== MT3 (Metallothionein-3) in Sus scrofa [P55944] ==

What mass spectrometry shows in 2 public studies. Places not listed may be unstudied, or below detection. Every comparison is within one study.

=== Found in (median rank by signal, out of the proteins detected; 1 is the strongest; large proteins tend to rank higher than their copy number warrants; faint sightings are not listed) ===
  cerebral cortex — no. 1400 of 4600 (1 study)
  caudate nucleus — no. 2000 of 5100 (1 study)
  pancreas — no. 4700 of 6900 (1 study)